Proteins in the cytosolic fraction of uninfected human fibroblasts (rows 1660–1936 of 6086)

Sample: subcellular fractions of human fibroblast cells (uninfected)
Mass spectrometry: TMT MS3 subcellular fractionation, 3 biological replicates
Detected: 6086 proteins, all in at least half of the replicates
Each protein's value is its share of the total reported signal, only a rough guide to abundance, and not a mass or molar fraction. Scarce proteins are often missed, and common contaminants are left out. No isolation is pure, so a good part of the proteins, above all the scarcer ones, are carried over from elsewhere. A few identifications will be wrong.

ARPC4 – Actin-related protein 2/3 complex subunit 4 [P59998]	130 ppm
NUCB1 – Nucleobindin-1 [Q02818]	130 ppm
RAPH1 – Ras-associated and pleckstrin homology domains-containing protein 1 [Q70E73]	130 ppm
BOD1L1 – Biorientation of chromosomes in cell division protein 1-like 1 [Q8NFC6]	130 ppm
GGCT – Gamma-glutamylcyclotransferase [O75223]	130 ppm
AFG2B – ATPase family gene 2 protein homolog B [Q9BVQ7]	130 ppm
SLC4A1AP – Kanadaptin [Q9BWU0]	130 ppm
ARFGAP2 – ADP-ribosylation factor GTPase-activating protein 2 [Q8N6H7]	130 ppm
G3BP2 – Ras GTPase-activating protein-binding protein 2 [Q9UN86]	130 ppm
MAP3K7 – Mitogen-activated protein kinase kinase kinase 7 [O43318]	130 ppm
IST1 – IST1 homolog [P53990]	130 ppm
DIAPH2 – Protein diaphanous homolog 2 [O60879]	130 ppm
MB21D2 – Nucleotidyltransferase MB21D2 [Q8IYB1]	130 ppm
BABAM1 – BRISC and BRCA1-A complex member 1 [Q9NWV8]	130 ppm
PPP1CB – Serine/threonine-protein phosphatase PP1-beta catalytic subunit [P62140]	130 ppm
CASP7 – Caspase-7 [P55210]	130 ppm
ARIH2 – E3 ubiquitin-protein ligase ARIH2 [O95376]	130 ppm
RPS18 – Small ribosomal subunit protein uS13 [P62269]	130 ppm
MAPRE3 – Microtubule-associated protein RP/EB family member 3 [Q9UPY8]	130 ppm
COG4 – Conserved oligomeric Golgi complex subunit 4 [Q9H9E3]	130 ppm
WASHC4 – WASH complex subunit 4 [Q2M389]	130 ppm
HTATSF1 – 17S U2 SnRNP complex component HTATSF1 [O43719]	130 ppm
TCOF1 – Treacle protein [Q13428]	130 ppm
API5 – Apoptosis inhibitor 5 [Q9BZZ5]	130 ppm
RPL18A – Large ribosomal subunit protein eL20 [Q02543]	130 ppm
GOLGA2 – Golgin subfamily A member 2 [Q08379]	130 ppm
TCEA1 – Transcription elongation factor A protein 1 [P23193]	130 ppm
DHX30 – ATP-dependent RNA helicase DHX30 [Q7L2E3]	130 ppm
SBF1 – Myotubularin-related protein 5 [O95248]	130 ppm
AAMP – Angio-associated migratory cell protein [Q13685]	130 ppm
HAGH – Hydroxyacylglutathione hydrolase, mitochondrial [Q16775]	130 ppm
ZC3HAV1 – Zinc finger CCCH-type antiviral protein 1 [Q7Z2W4]	130 ppm
CARMIL1 – F-actin-uncapping protein LRRC16A [Q5VZK9]	130 ppm
CDC123 – Translation initiation factor eIF2 assembly protein [O75794]	130 ppm
RUFY2 – RUN and FYVE domain-containing protein 2 [Q8WXA3]	130 ppm
IPO8 – Importin-8 [O15397]	130 ppm
MAPK14 – Mitogen-activated protein kinase 14 [Q16539]	130 ppm
NUP133 – Nuclear pore complex protein Nup133 [Q8WUM0]	130 ppm
LANCL2 – LanC-like protein 2 [Q9NS86]	130 ppm
HERC1 – Probable E3 ubiquitin-protein ligase HERC1 [Q15751]	130 ppm
DCUN1D1 – DCN1-like protein 1 [Q96GG9]	130 ppm
NCOR2 – Nuclear receptor corepressor 2 [Q9Y618]	130 ppm
GYS1 – Glycogen [starch] synthase, muscle [P13807]	130 ppm
BICC1 – Protein bicaudal C homolog 1 [Q9H694]	130 ppm
PARG – Poly(ADP-ribose) glycohydrolase [Q86W56]	130 ppm
NDRG3 – Protein NDRG3 [Q9UGV2]	130 ppm
PRRC1 – Protein PRRC1 [Q96M27]	130 ppm
SEC24B – Protein transport protein Sec24B [O95487]	130 ppm
TRIM21 – E3 ubiquitin-protein ligase TRIM21 [P19474]	130 ppm
SHC1 – SHC-transforming protein 1 [P29353]	130 ppm
BABAM2 – BRISC and BRCA1-A complex member 2 [Q9NXR7]	130 ppm
MSRA – Mitochondrial peptide methionine sulfoxide reductase [Q9UJ68]	130 ppm
SRSF1 – Serine/arginine-rich splicing factor 1 [Q07955]	130 ppm
NFKBIB – NF-kappa-B inhibitor beta [Q15653]	130 ppm
DNAJC21 – DnaJ homolog subfamily C member 21 [Q5F1R6]	130 ppm
CDC42EP3 – Cdc42 effector protein 3 [Q9UKI2]	130 ppm
FUBP3 – Far upstream element-binding protein 3 [Q96I24]	130 ppm
LZTFL1 – Leucine zipper transcription factor-like protein 1 [Q9NQ48]	130 ppm
FXR1 – RNA-binding protein FXR1 [P51114]	130 ppm
HEATR1 – HEAT repeat-containing protein 1 [Q9H583]	130 ppm
RPL13 – Large ribosomal subunit protein eL13 [P26373]	130 ppm
PSMB2 – Proteasome subunit beta type-2 [P49721]	130 ppm
HECTD3 – E3 ubiquitin-protein ligase HECTD3 [Q5T447]	130 ppm
RASA2 – Ras GTPase-activating protein 2 [Q15283]	130 ppm
CYFIP2 – Cytoplasmic FMR1-interacting protein 2 [Q96F07]	130 ppm
PPIL4 – Peptidyl-prolyl cis-trans isomerase-like 4 [Q8WUA2]	130 ppm
KIF3B – Kinesin-like protein KIF3B [O15066]	130 ppm
EIF2B4 – Translation initiation factor eIF2B subunit delta [Q9UI10]	130 ppm
PLCB1 – 1-phosphatidylinositol 4,5-bisphosphate phosphodiesterase beta-1 [Q9NQ66]	130 ppm
WWC2 – Protein WWC2 [Q6AWC2]	130 ppm
EIF2AK2 – Interferon-induced, double-stranded RNA-activated protein kinase [P19525]	130 ppm
DYNLL1 – Dynein light chain 1, cytoplasmic [P63167]	130 ppm
POLE – DNA polymerase epsilon catalytic subunit A [Q07864]	130 ppm
FUBP1 – Far upstream element-binding protein 1 [Q96AE4]	130 ppm
HOMER3 – Homer protein homolog 3 [Q9NSC5]	130 ppm
SETD7 – Histone-lysine N-methyltransferase SETD7 [Q8WTS6]	130 ppm
SRP9 – Signal recognition particle 9 kDa protein [P49458]	130 ppm
SETD3 – Actin-histidine N-methyltransferase [Q86TU7]	130 ppm
ARL2 – ADP-ribosylation factor-like protein 2 [P36404]	130 ppm
DUSP12 – Dual specificity protein phosphatase 12 [Q9UNI6]	130 ppm
NUP54 – Nucleoporin p54 [Q7Z3B4]	130 ppm
EIF4E – Eukaryotic translation initiation factor 4E [P06730]	130 ppm
MYDGF – Myeloid-derived growth factor [Q969H8]	130 ppm
BROX – BRO1 domain-containing protein BROX [Q5VW32]	130 ppm
STRN4 – Striatin-4 [Q9NRL3]	130 ppm
CLSPN – Claspin [Q9HAW4]	130 ppm
SNX3 – Sorting nexin-3 [O60493]	130 ppm
ALAD – Delta-aminolevulinic acid dehydratase [P13716]	130 ppm
IPO11 – Importin-11 [Q9UI26]	130 ppm
CCN1 – CCN family member 1 [O00622]	130 ppm
FBXO22 – F-box only protein 22 [Q8NEZ5]	130 ppm
UBA7 – Ubiquitin-like modifier-activating enzyme 7 [P41226]	130 ppm
UBXN7 – UBX domain-containing protein 7 [O94888]	130 ppm
DOCK10 – Dedicator of cytokinesis protein 10 [Q96BY6]	130 ppm
DENR – Density-regulated protein [O43583]	130 ppm
KIF3A – Kinesin-like protein KIF3A [Q9Y496]	130 ppm
NAV3 – Neuron navigator 3 [Q8IVL0]	130 ppm
KIAA1217 – Sickle tail protein homolog [Q5T5P2]	130 ppm
USP10 – Ubiquitin carboxyl-terminal hydrolase 10 [Q14694]	130 ppm
SMARCA1 – SWI/SNF-related matrix-associated actin-dependent regulator of chromatin subfamily A member 1 [P28370]	130 ppm
HSD17B4 – Peroxisomal multifunctional enzyme type 2 [P51659]	130 ppm
DAB2IP – Disabled homolog 2-interacting protein [Q5VWQ8]	130 ppm
HEATR5B – HEAT repeat-containing protein 5B [Q9P2D3]	130 ppm
PITRM1 – Presequence protease, mitochondrial [Q5JRX3]	130 ppm
PPIL3 – Peptidyl-prolyl cis-trans isomerase-like 3 [Q9H2H8]	130 ppm
MSTO1 – Protein misato homolog 1 [Q9BUK6]	120 ppm
PPIH – Peptidyl-prolyl cis-trans isomerase H [O43447]	120 ppm
RAB11FIP5 – Rab11 family-interacting protein 5 [Q9BXF6]	120 ppm
ACTL6A – Actin-like protein 6A [O96019]	120 ppm
PPWD1 – Peptidylprolyl isomerase domain and WD repeat-containing protein 1 [Q96BP3]	120 ppm
SAAL1 – Protein SAAL1 [Q96ER3]	120 ppm
FTSJ1 – tRNA (cytidine(32)/guanosine(34)-2'-O)-methyltransferase [Q9UET6]	120 ppm
HPS3 – BLOC-2 complex member HPS3 [Q969F9]	120 ppm
CCDC124 – Coiled-coil domain-containing protein 124 [Q96CT7]	120 ppm
DPH5 – Diphthine methyl ester synthase [Q9H2P9]	120 ppm
AVEN – Cell death regulator Aven [Q9NQS1]	120 ppm
HDHD2 – Haloacid dehalogenase-like hydrolase domain-containing protein 2 [Q9H0R4]	120 ppm
GTF2F1 – General transcription factor IIF subunit 1 [P35269]	120 ppm
LAMB1 – Laminin subunit beta-1 [P07942]	120 ppm
NUP107 – Nuclear pore complex protein Nup107 [P57740]	120 ppm
RBBP9 – Serine hydrolase RBBP9 [O75884]	120 ppm
RRP12 – RRP12-like protein [Q5JTH9]	120 ppm
HDAC2 – Histone deacetylase 2 [Q92769]	120 ppm
HSPB6 – Heat shock protein beta-6 [O14558]	120 ppm
RB1CC1 – RB1-inducible coiled-coil protein 1 [Q8TDY2]	120 ppm
POLR3A – DNA-directed RNA polymerase III subunit RPC1 [O14802]	120 ppm
PDCL – Phosducin-like protein [Q13371]	120 ppm
TBCC – Tubulin-specific chaperone C [Q15814]	120 ppm
AAGAB – Alpha- and gamma-adaptin-binding protein p34 [Q6PD74]	120 ppm
FTH1 – Ferritin heavy chain [P02794]	120 ppm
GNPNAT1 – Glucosamine 6-phosphate N-acetyltransferase [Q96EK6]	120 ppm
VPS29 – Vacuolar protein sorting-associated protein 29 [Q9UBQ0]	120 ppm
PSMF1 – Proteasome inhibitor PI31 subunit [Q92530]	120 ppm
HMMR – Hyaluronan mediated motility receptor [O75330]	120 ppm
GLUD1 – Glutamate dehydrogenase 1, mitochondrial [P00367]	120 ppm
METAP1 – Methionine aminopeptidase 1 [P53582]	120 ppm
GNE – Bifunctional UDP-N-acetylglucosamine 2-epimerase/N-acetylmannosamine kinase [Q9Y223]	120 ppm
CDC27 – Cell division cycle protein 27 homolog [P30260]	120 ppm
CHD1 – Chromodomain-helicase-DNA-binding protein 1 [O14646]	120 ppm
KANK1 – KN motif and ankyrin repeat domain-containing protein 1 [Q14678]	120 ppm
EIF4ENIF1 – Eukaryotic translation initiation factor 4E transporter [Q9NRA8]	120 ppm
IAH1 – Isoamyl acetate-hydrolyzing esterase 1 homolog [Q2TAA2]	120 ppm
BCR – Breakpoint cluster region protein [P11274]	120 ppm
PPIL1 – Peptidyl-prolyl cis-trans isomerase-like 1 [Q9Y3C6]	120 ppm
NUBP2 – Cytosolic Fe-S cluster assembly factor NUBP2 [Q9Y5Y2]	120 ppm
AK6 – Adenylate kinase isoenzyme 6 [Q9Y3D8]	120 ppm
AP3S1 – AP-3 complex subunit sigma-1 [Q92572]	120 ppm
KIF2C – Kinesin-like protein KIF2C [Q99661]	120 ppm
TTF2 – Transcription termination factor 2 [Q9UNY4]	120 ppm
TTC27 – Tetratricopeptide repeat protein 27 [Q6P3X3]	120 ppm
SGTB – Small glutamine-rich tetratricopeptide repeat-containing protein beta [Q96EQ0]	120 ppm
JMJD6 – Bifunctional arginine demethylase and lysyl-hydroxylase JMJD6 [Q6NYC1]	120 ppm
DHX57 – Putative ATP-dependent RNA helicase DHX57 [Q6P158]	120 ppm
SYNJ1 – Synaptojanin-1 [O43426]	120 ppm
RBCK1 – RanBP-type and C3HC4-type zinc finger-containing protein 1 [Q9BYM8]	120 ppm
TRIP4 – Activating signal cointegrator 1 [Q15650]	120 ppm
PXDN – Peroxidasin homolog [Q92626]	120 ppm
COG6 – Conserved oligomeric Golgi complex subunit 6 [Q9Y2V7]	120 ppm
CEP55 – Centrosomal protein of 55 kDa [Q53EZ4]	120 ppm
CAT – Catalase [P04040]	120 ppm
RUFY3 – Protein RUFY3 [Q7L099]	120 ppm
MTHFD1L – Monofunctional C1-tetrahydrofolate synthase, mitochondrial [Q6UB35]	120 ppm
ARPIN – Arpin [Q7Z6K5]	120 ppm
RAF1 – RAF proto-oncogene serine/threonine-protein kinase [P04049]	120 ppm
TRIM26 – Tripartite motif-containing protein 26 [Q12899]	120 ppm
NT5C – 5'(3')-deoxyribonucleotidase, cytosolic type [Q8TCD5]	120 ppm
UBE2Q1 – Ubiquitin-conjugating enzyme E2 Q1 [Q7Z7E8]	120 ppm
RPL30 – Large ribosomal subunit protein eL30 [P62888]	120 ppm
CEP131 – Centrosomal protein of 131 kDa [Q9UPN4]	120 ppm
DDX23 – Probable ATP-dependent RNA helicase DDX23 [Q9BUQ8]	120 ppm
LONP1 – Lon protease homolog, mitochondrial [P36776]	120 ppm
PHLDB2 – Pleckstrin homology-like domain family B member 2 [Q86SQ0]	120 ppm
SRSF2 – Serine/arginine-rich splicing factor 2 [Q01130]	120 ppm
TSC1 – Hamartin [Q92574]	120 ppm
RPL37A – Large ribosomal subunit protein eL43 [P61513]	120 ppm
KIF2A – Kinesin-like protein KIF2A [O00139]	120 ppm
PRPF3 – U4/U6 small nuclear ribonucleoprotein Prp3 [O43395]	120 ppm
LARP7 – La-related protein 7 [Q4G0J3]	120 ppm
NTAN1 – Protein N-terminal asparagine amidohydrolase [Q96AB6]	120 ppm
LMAN1 – Protein ERGIC-53 [P49257]	120 ppm
MTMR6 – Phosphatidylinositol-3,5-bisphosphate 3-phosphatase MTMR6 [Q9Y217]	120 ppm
FXR2 – RNA-binding protein FXR2 [P51116]	120 ppm
MAP7D3 – MAP7 domain-containing protein 3 [Q8IWC1]	120 ppm
GCLC – Glutamate--cysteine ligase catalytic subunit [P48506]	120 ppm
MTREX – Exosome RNA helicase MTR4 [P42285]	120 ppm
LSM1 – U6 snRNA-associated Sm-like protein LSm1 [O15116]	120 ppm
SCFD1 – Sec1 family domain-containing protein 1 [Q8WVM8]	120 ppm
LARP6 – La-related protein 6 [Q9BRS8]	120 ppm
NOLC1 – Nucleolar and coiled-body phosphoprotein 1 [Q14978]	120 ppm
BIRC2 – Baculoviral IAP repeat-containing protein 2 [Q13490]	120 ppm
ADPRS – ADP-ribosylhydrolase ARH3 [Q9NX46]	120 ppm
BOLA2 – BolA-like protein 2 [Q9H3K6]	120 ppm
NMI – N-myc-interactor [Q13287]	120 ppm
ERRFI1 – ERBB receptor feedback inhibitor 1 [Q9UJM3]	120 ppm
FKBP5 – Peptidyl-prolyl cis-trans isomerase FKBP5 [Q13451]	120 ppm
PAFAH1B3 – Platelet-activating factor acetylhydrolase IB subunit alpha1 [Q15102]	120 ppm
PARVA – Alpha-parvin [Q9NVD7]	120 ppm
HADHB – Trifunctional enzyme subunit beta, mitochondrial [P55084]	120 ppm
FBN2 – Fibrillin-2 [P35556]	120 ppm
TIAL1 – Nucleolysin TIAR [Q01085]	120 ppm
PIN1 – Peptidyl-prolyl cis-trans isomerase NIMA-interacting 1 [Q13526]	120 ppm
EEF2K – Eukaryotic elongation factor 2 kinase [O00418]	120 ppm
COPZ1 – Coatomer subunit zeta-1 [P61923]	120 ppm
GTF2F2 – General transcription factor IIF subunit 2 [P13984]	120 ppm
GALM – Galactose mutarotase [Q96C23]	120 ppm
KCTD9 – BTB/POZ domain-containing protein KCTD9 [Q7L273]	120 ppm
RPL22 – Large ribosomal subunit protein eL22 [P35268]	120 ppm
RAB14 – Ras-related protein Rab-14 [P61106]	120 ppm
ELP3 – Elongator complex protein 3 [Q9H9T3]	120 ppm
SF3A1 – Splicing factor 3A subunit 1 [Q15459]	120 ppm
PEAK1 – Inactive tyrosine-protein kinase PEAK1 [Q9H792]	120 ppm
SLIT2 – Slit homolog 2 protein [O94813]	120 ppm
PITHD1 – PITH domain-containing protein 1 [Q9GZP4]	120 ppm
GCC1 – GRIP and coiled-coil domain-containing protein 1 [Q96CN9]	120 ppm
RILPL1 – RILP-like protein 1 [Q5EBL4]	120 ppm
URGCP – Up-regulator of cell proliferation [Q8TCY9]	120 ppm
TRIOBP – TRIO and F-actin-binding protein [Q9H2D6]	120 ppm
PRKACA – cAMP-dependent protein kinase catalytic subunit alpha [P17612]	120 ppm
GNB1L – Guanine nucleotide-binding protein subunit beta-like protein 1 [Q9BYB4]	120 ppm
RPL18 – Large ribosomal subunit protein eL18 [Q07020]	120 ppm
PTBP1 – Polypyrimidine tract-binding protein 1 [P26599]	120 ppm
KCMF1 – E3 ubiquitin-protein ligase KCMF1 [Q9P0J7]	120 ppm
SAMD4A – Protein Smaug homolog 1 [Q9UPU9]	110 ppm
RPL15 – Large ribosomal subunit protein eL15 [P61313]	110 ppm
MAGED1 – Melanoma-associated antigen D1 [Q9Y5V3]	110 ppm
AIDA – Axin interactor, dorsalization-associated protein [Q96BJ3]	110 ppm
BANF1 – Barrier-to-autointegration factor [O75531]	110 ppm
CAMK4 – Calcium/calmodulin-dependent protein kinase type IV [Q16566]	110 ppm
UBTF – Nucleolar transcription factor 1 [P17480]	110 ppm
TOLLIP – Toll-interacting protein [Q9H0E2]	110 ppm
ABHD14B – Putative protein-lysine deacylase ABHD14B [Q96IU4]	110 ppm
OAT – Ornithine aminotransferase, mitochondrial [P04181]	110 ppm
UFM1 – Ubiquitin-fold modifier 1 [P61960]	110 ppm
CRYZL1 – Quinone oxidoreductase-like protein 1 [O95825]	110 ppm
CSTF2T – Cleavage stimulation factor subunit 2 tau variant [Q9H0L4]	110 ppm
RIF1 – Telomere-associated protein RIF1 [Q5UIP0]	110 ppm
CYFIP1 – Cytoplasmic FMR1-interacting protein 1 [Q7L576]	110 ppm
EPN1 – Epsin-1 [Q9Y6I3]	110 ppm
CORO7 – Coronin-7 [P57737]	110 ppm
TLE4 – Transducin-like enhancer protein 4 [Q04727]	110 ppm
FARSA – Phenylalanine--tRNA ligase alpha subunit [Q9Y285]	110 ppm
CTBP2 – C-terminal-binding protein 2 [P56545]	110 ppm
LARP4 – La-related protein 4 [Q71RC2]	110 ppm
PRIM1 – DNA primase small subunit [P49642]	110 ppm
ECHDC1 – Ethylmalonyl-CoA decarboxylase [Q9NTX5]	110 ppm
SMAP2 – Stromal membrane-associated protein 2 [Q8WU79]	110 ppm
SHMT1 – Serine hydroxymethyltransferase, cytosolic [P34896]	110 ppm
RNMT – mRNA cap guanine-N(7) methyltransferase [O43148]	110 ppm
MICALL1 – MICAL-like protein 1 [Q8N3F8]	110 ppm
KNL1 – Outer kinetochore KNL1 complex subunit KNL1 [Q8NG31]	110 ppm
FCHSD2 – F-BAR and double SH3 domains protein 2 [O94868]	110 ppm
TCF25 – Ribosome quality control complex subunit TCF25 [Q9BQ70]	110 ppm
U2SURP – U2 snRNP-associated SURP motif-containing protein [O15042]	110 ppm
GOT2 – Aspartate aminotransferase, mitochondrial [P00505]	110 ppm
CHMP1A – Charged multivesicular body protein 1a [Q9HD42]	110 ppm
PSPH – Phosphoserine phosphatase [P78330]	110 ppm
SPR – Sepiapterin reductase [P35270]	110 ppm
WDR82 – WD repeat-containing protein 82 [Q6UXN9]	110 ppm
VPS35L – VPS35 endosomal protein-sorting factor-like [Q7Z3J2]	110 ppm
PAWR – PRKC apoptosis WT1 regulator protein [Q96IZ0]	110 ppm
STAT5A – Signal transducer and activator of transcription 5A [P42229]	110 ppm
OBSL1 – Obscurin-like protein 1 [O75147]	110 ppm
ZC2HC1A – Zinc finger C2HC domain-containing protein 1A [Q96GY0]	110 ppm
SMG8 – Nonsense-mediated mRNA decay factor SMG8 [Q8ND04]	110 ppm
RTRAF – RNA transcription, translation and transport factor protein [Q9Y224]	110 ppm
ARHGAP12 – Rho GTPase-activating protein 12 [Q8IWW6]	110 ppm
TCEAL4 – Transcription elongation factor A protein-like 4 [Q96EI5]	110 ppm
PRIM2 – DNA primase large subunit [P49643]	110 ppm
IRAK4 – Interleukin-1 receptor-associated kinase 4 [Q9NWZ3]	110 ppm
TP53BP2 – Apoptosis-stimulating of p53 protein 2 [Q13625]	110 ppm
ILF2 – Interleukin enhancer-binding factor 2 [Q12905]	110 ppm
REPS1 – RalBP1-associated Eps domain-containing protein 1 [Q96D71]	110 ppm
OGDH – 2-oxoglutarate dehydrogenase complex component E1 [Q02218]	110 ppm
SMTN – Smoothelin [P53814]	110 ppm
TDRD7 – Tudor domain-containing protein 7 [Q8NHU6]	110 ppm
SAMD4B – Protein Smaug homolog 2 [Q5PRF9]	110 ppm
HIF1AN – Hypoxia-inducible factor 1-alpha inhibitor [Q9NWT6]	110 ppm